# Rattus norvegicus Brinp2 BMP/retinoic acid-inducible neural-specific protein 2

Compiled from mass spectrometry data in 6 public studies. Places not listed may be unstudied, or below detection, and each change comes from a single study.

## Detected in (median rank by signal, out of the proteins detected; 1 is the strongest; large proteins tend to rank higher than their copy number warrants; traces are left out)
* frontal cortex [rank 3000 of 6700 (1 study)]
* hippocampus [rank 4100 of 8500 (2 studies, 3800 to 4400)]
* brain [rank 3700 of 5700 (2 studies, 2300 to 5000)]
* neurointermediate lobe of pituitary [rank 4400 of 7800 (1 study)]